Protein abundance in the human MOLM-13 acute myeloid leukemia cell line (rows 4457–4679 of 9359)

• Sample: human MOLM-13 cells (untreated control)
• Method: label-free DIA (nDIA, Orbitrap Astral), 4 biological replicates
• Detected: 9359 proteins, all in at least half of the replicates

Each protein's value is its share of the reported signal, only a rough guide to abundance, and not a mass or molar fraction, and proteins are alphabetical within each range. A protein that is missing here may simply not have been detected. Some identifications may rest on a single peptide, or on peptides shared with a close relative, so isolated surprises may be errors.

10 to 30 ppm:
gene,description
ABCC1,Multidrug resistance-associated protein 1
AGGF1,Angiogenic factor with G patch and FHA domains 1
AGPAT1,1-acyl-sn-glycerol-3-phosphate acyltransferase alpha
AIFM2,Ferroptosis suppressor protein 1
AKR7A3,Aldo-keto reductase family 7 member A3
ALG13,UDP-N-acetylglucosamine transferase subunit ALG13
ANKLE2,Ankyrin repeat and LEM domain-containing protein 2
ANKMY2,Ankyrin repeat and MYND domain-containing protein 2
APOBEC3B,DNA dC->dU-editing enzyme APOBEC-3B
ARL6IP6,ADP-ribosylation factor-like protein 6-interacting protein 6
ASL,Argininosuccinate lyase
ASMTL,Probable bifunctional dTTP/UTP pyrophosphatase/methyltransferase protein
ATP2A3,Sarcoplasmic/endoplasmic reticulum calcium ATPase 3
B3GAT3,Galactosylgalactosylxylosylprotein 3-beta-glucuronosyltransferase 3
BCL7C,B-cell CLL/lymphoma 7 protein family member C
BCR,Breakpoint cluster region protein
BET1,BET1 homolog
BOD1L1,Biorientation of chromosomes in cell division protein 1-like 1
BORCS5,BLOC-1-related complex subunit 5
BRAP,BRCA1-associated protein
BRD1,Bromodomain-containing protein 1
BUD23,18S rRNA (guanine-N(7))-methyltransferase
C12orf57,Protein C10
C3,Complement C3
CC2D1B,Coiled-coil and C2 domain-containing protein 1B
CCDC50,Coiled-coil domain-containing protein 50
CCNYL1,Cyclin-Y-like protein 1
CD300A,CMRF35-like molecule 8
CDK5RAP1,Mitochondrial tRNA methylthiotransferase CDK5RAP1
CDK8,Cyclin-dependent kinase 8
CDYL,Chromodomain Y-like protein
CENPH,Centromere protein H
CEP97,Centrosomal protein of 97 kDa
CHCHD1,Small ribosomal subunit protein mS37
CIC,Protein capicua homolog
CMTM3,CKLF-like MARVEL transmembrane domain-containing protein 3
CNOT4,CCR4-NOT transcription complex subunit 4
CORO2A,Coronin-2A
COX20,"Cytochrome c oxidase assembly protein COX20, mitochondrial"
CRIPT,Cysteine-rich PDZ-binding protein
CTSH,Pro-cathepsin H
CYBC1,Cytochrome b-245 chaperone 1
CYTH2,Cytohesin-2
DCP1A,mRNA-decapping enzyme 1A
DCUN1D4,DCN1-like protein 4
DGLUCY,"D-glutamate cyclase, mitochondrial"
DLG4,Disks large homolog 4
DMAC2,Distal membrane-arm assembly complex protein 2
DMAC2L,"ATP synthase subunit s, mitochondrial"
DMD,Dystrophin
DNAJB6,DnaJ homolog subfamily B member 6
DNAJC21,DnaJ homolog subfamily C member 21
DPCD,Protein DPCD
DSCC1,Sister chromatid cohesion protein DCC1
DTX3L,E3 ubiquitin-protein ligase DTX3L
DUS1L,tRNA-dihydrouridine(16/17) synthase [NAD(P)(+)]-like
DYNC2H1,Cytoplasmic dynein 2 heavy chain 1
EEF2K,Eukaryotic elongation factor 2 kinase
EHBP1,EH domain-binding protein 1
ELP5,Elongator complex protein 5
EMILIN2,EMILIN-2
EMP3,Epithelial membrane protein 3
EP400,E1A-binding protein p400
EPDR1,Mammalian ependymin-related protein 1
ERAP2,Endoplasmic reticulum aminopeptidase 2
ERGIC1,Endoplasmic reticulum-Golgi intermediate compartment protein 1
ETNK2,Ethanolamine kinase 2
FAM133B,Protein FAM133B
FAM168B,Myelin-associated neurite-outgrowth inhibitor
FARS2,"Phenylalanine--tRNA ligase, mitochondrial"
FBXL18,F-box/LRR-repeat protein 18
FBXO3,F-box only protein 3
FIBP,Acidic fibroblast growth factor intracellular-binding protein
FLI1,Friend leukemia integration 1 transcription factor
FNBP4,Formin-binding protein 4
FTO,Alpha-ketoglutarate-dependent dioxygenase FTO
GDAP2,Ganglioside-induced differentiation-associated protein 2
GEMIN6,Gem-associated protein 6
GFI1,Zinc finger protein Gfi-1
GGCX,Vitamin K-dependent gamma-carboxylase
GK,Glycerol kinase
GPATCH11,G patch domain-containing protein 11
GPR89A/GPR89B,Golgi pH regulator A
GPX7,Glutathione peroxidase 7
GUF1,"Translation factor GUF1, mitochondrial"
HIRA,Protein HIRA
HPS6,BLOC-2 complex member HPS6
IFRD2,Interferon-related developmental regulator 2
IKZF1,DNA-binding protein Ikaros
INIP,SOSS complex subunit C
ISCU,Iron-sulfur cluster assembly enzyme ISCU
IVNS1ABP,Influenza virus NS1A-binding protein
JMJD1C,Probable JmjC domain-containing histone demethylation protein 2C
KAT8,Histone acetyltransferase KAT8
KCT2,Keratinocyte-associated transmembrane protein 2
KIF14,Kinesin-like protein KIF14
KIN,DNA/RNA-binding protein KIN17
KLHDC4,Kelch domain-containing protein 4
KNOP1,Lysine-rich nucleolar protein 1
KNSTRN,Small kinetochore-associated protein
KRT1,"Keratin, type II cytoskeletal 1"
LENG8,Leukocyte receptor cluster member 8
LMF2,Lipase maturation factor 2
LRCH1,Leucine-rich repeat and calponin homology domain-containing protein 1
LRRC14,Leucine-rich repeat-containing protein 14
LYST,Lysosomal-trafficking regulator
MCRIP1,Mapk-regulated corepressor-interacting protein 1
MIS18BP1,Mis18-binding protein 1
MMADHC,Cobalamin trafficking protein CblD
MNDA,Myeloid cell nuclear differentiation antigen
MOB4,MOB-like protein phocein
MORC2,ATPase MORC2
MRM1,"rRNA methyltransferase 1, mitochondrial"
MSMO1,Methylsterol monooxygenase 1
MTFR2,Mitochondrial fission regulator 2
MTG1,Mitochondrial ribosome-associated GTPase 1
MTHFSD,Methenyltetrahydrofolate synthase domain-containing protein
MTMR14,"Phosphatidylinositol-3,5-bisphosphate 3-phosphatase MTMR14"
MVB12A,Multivesicular body subunit 12A
MYO1E,Unconventional myosin-Ie
MZT2B,Mitotic-spindle organizing protein 2B
NAA35,"N-alpha-acetyltransferase 35, NatC auxiliary subunit"
NAF1,H/ACA ribonucleoprotein complex non-core subunit NAF1
NAXD,ATP-dependent (S)-NAD(P)H-hydrate dehydratase
NCOA2,Nuclear receptor coactivator 2
NCOR1,Nuclear receptor corepressor 1
NDE1,Nuclear distribution protein nudE homolog 1
NDUFAF6,"NADH dehydrogenase (ubiquinone) complex I, assembly factor 6"
NDUFV3,"NADH dehydrogenase [ubiquinone] flavoprotein 3, mitochondrial"
NFIC,Nuclear factor 1 C-type
NIT1,Deaminated glutathione amidase
NOL8,Nucleolar protein 8
NPC1,NPC intracellular cholesterol transporter 1
NRDE2,Nuclear exosome regulator NRDE2
NSMAF,Protein FAN
NUCB1,Nucleobindin-1
OCRL,Inositol polyphosphate 5-phosphatase OCRL
ODR4,Protein odr-4 homolog
ORC6,Origin recognition complex subunit 6
OSBPL11,Oxysterol-binding protein-related protein 11
OTUD4,OTU domain-containing protein 4
PARP2,Poly [ADP-ribose] polymerase 2
PDE2A,"cGMP-dependent 3',5'-cyclic phosphodiesterase"
PDK1,"[Pyruvate dehydrogenase (acetyl-transferring)] kinase isozyme 1, mitochondrial"
PDK3,"[Pyruvate dehydrogenase (acetyl-transferring)] kinase isozyme 3, mitochondrial"
PGK2,Phosphoglycerate kinase 2
PHC2,Polyhomeotic-like protein 2
PIP4K2A,Phosphatidylinositol 5-phosphate 4-kinase type-2 alpha
PKN2,Serine/threonine-protein kinase N2
PLCG1,"1-phosphatidylinositol 4,5-bisphosphate phosphodiesterase gamma-1"
PLEKHA2,Pleckstrin homology domain-containing family A member 2
PLS1,Plastin-1
POGLUT3,Protein O-glucosyltransferase 3
PPFIA1,Liprin-alpha-1
PPFIBP2,Liprin-beta-2
PPP1R11,E3 ubiquitin-protein ligase PPP1R11
PRAG1,Inactive tyrosine-protein kinase PRAG1
PRKAA2,5'-AMP-activated protein kinase catalytic subunit alpha-2
PRORP,Mitochondrial ribonuclease P catalytic subunit
PTGFRN,Prostaglandin F2 receptor negative regulator
PTGS1,Prostaglandin G/H synthase 1
QSOX2,Sulfhydryl oxidase 2
RABGAP1,Rab GTPase-activating protein 1
RAD51AP1,RAD51-associated protein 1
RAPGEF6,Rap guanine nucleotide exchange factor 6
RASA2,Ras GTPase-activating protein 2
RFLNB,Refilin-B
RHBDD2,Rhomboid domain-containing protein 2
RIMOC1,RAB7A-interacting MON1-CCZ1 complex subunit 1
RINT1,RAD50-interacting protein 1
RPS6KB2,Ribosomal protein S6 kinase beta-2
RTN4IP1,"NAD(P)H oxidoreductase RTN4IP1, mitochondrial"
RXRB,Retinoic acid receptor RXR-beta
SACS,Sacsin
SBNO2,Protein strawberry notch homolog 2
SCAF1,"Splicing factor, arginine/serine-rich 19"
SCRN2,Secernin-2
SFT2D1,Vesicle transport protein SFT2A
SIRT5,"NAD-dependent protein deacylase sirtuin-5, mitochondrial"
SLC27A1,Long-chain fatty acid transport protein 1
SLC39A7,Zinc transporter SLC39A7
SLC7A1,High affinity cationic amino acid transporter 1
SMG1,Serine/threonine-protein kinase SMG1
SMG8,Nonsense-mediated mRNA decay factor SMG8
SNX15,Sorting nexin-15
SP100,Nuclear autoantigen Sp-100
SRGAP2,SLIT-ROBO Rho GTPase-activating protein 2
SSH3,Protein phosphatase Slingshot homolog 3
SSNA1,Microtubule nucleation factor SSNA1
ST3GAL4,"CMP-N-acetylneuraminate-beta-galactosamide-alpha-2,3-sialyltransferase 4"
STK11IP,Serine/threonine-protein kinase 11-interacting protein
STX16,Syntaxin-16
TANGO6,Transport and Golgi organization protein 6 homolog
TBC1D1,TBC1 domain family member 1
TEX2,Testis-expressed protein 2
THEM4,Acyl-coenzyme A thioesterase THEM4
THOC7,THO complex subunit 7
TIMM29,Mitochondrial import inner membrane translocase subunit Tim29
TMEM126B,"Complex I assembly factor TMEM126B, mitochondrial"
TMEM209,Transmembrane protein 209
TMEM69,Transmembrane protein 69
TMLHE,"Trimethyllysine dioxygenase, mitochondrial"
TMPPE,Transmembrane protein with metallophosphoesterase domain
TNFAIP8,Tumor necrosis factor alpha-induced protein 8
TRAPPC11,Trafficking protein particle complex subunit 11
TRAPPC6B,Trafficking protein particle complex subunit 6B
TRIM56,E3 ubiquitin-protein ligase TRIM56
TSC22D4,TSC22 domain family protein 4
UBAC1,Ubiquitin-associated domain-containing protein 1
UBP1,Upstream-binding protein 1
UCKL1,Uridine-cytidine kinase-like 1
UQCC6,Ubiquinol-cytochrome c reductase complex assembly factor 6
VEZF1,Vascular endothelial zinc finger 1
VRK3,Serine/threonine-protein kinase VRK3
VTI1A,Vesicle transport through interaction with t-SNAREs homolog 1A
WDR5B,WD repeat-containing protein 5B
WIPI2,WD repeat domain phosphoinositide-interacting protein 2
ZBTB33,Transcriptional regulator Kaiso
ZC3H7A,Zinc finger CCCH domain-containing protein 7A
ZER1,Protein zer-1 homolog
ZFYVE19,Abscission/NoCut checkpoint regulator
ZMIZ2,Zinc finger MIZ domain-containing protein 2
ZNF148,Zinc finger protein 148